== Candida albicans PGI1 – Glucose-6-phosphate isomerase ==

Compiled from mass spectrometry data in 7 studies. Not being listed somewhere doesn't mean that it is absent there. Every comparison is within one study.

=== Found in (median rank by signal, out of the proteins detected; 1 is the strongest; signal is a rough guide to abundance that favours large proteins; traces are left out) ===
- cultured cells; rank 30 of 3400 (4 studies, 22 to 120)
- bone marrow-derived macrophages (Mus musculus with Candida albicans); rank 220 of 9300 (1 study)

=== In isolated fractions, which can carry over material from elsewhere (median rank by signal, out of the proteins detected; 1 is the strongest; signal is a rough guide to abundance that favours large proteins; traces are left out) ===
- biofilm, extracellular vesicles; rank 83 of 400 (1 study)
- cultured cells, mitochondria; rank 410 of 2000 (1 study)

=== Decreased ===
- Spider medium vs YNB minimal medium, in Candida albicans SC5314 cells: 2-fold (n=4)